Large ribosomal subunit protein uL6 (RPL9B), Candida albicans

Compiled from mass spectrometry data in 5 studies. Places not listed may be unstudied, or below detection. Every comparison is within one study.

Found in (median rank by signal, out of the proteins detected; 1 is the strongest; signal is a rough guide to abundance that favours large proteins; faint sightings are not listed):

• cultured cells	#52 of 3600 (3 studies, 5 to 100)
• bone marrow-derived macrophages (Mus musculus with Candida albicans)	#310 of 9300 (1 study)

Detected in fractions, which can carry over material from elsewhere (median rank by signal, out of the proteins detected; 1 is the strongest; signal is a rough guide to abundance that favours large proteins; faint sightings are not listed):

• cultured cells, mitochondria	#540 of 2000 (1 study)

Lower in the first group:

• Lee medium vs YNB minimal medium — Candida albicans SC5314 cells — 1.9x (n=4)